Title: PC O-14:0_16:1

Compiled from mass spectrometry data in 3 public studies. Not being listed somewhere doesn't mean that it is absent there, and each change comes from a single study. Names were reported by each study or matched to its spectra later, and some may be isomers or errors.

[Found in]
* HCT116 spheroids (Homo sapiens) | 1 study
* HT-29 spheroids (Homo sapiens) | 1 study
* MIA PaCa-2 cells (Homo sapiens) | 1 study
* optic tectum (Xenopus laevis) | 1 study

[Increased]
* cerulenin (IC50, 48 h) vs control [human HCT 116 colorectal cancer spheroids]: 2.4x (n=5)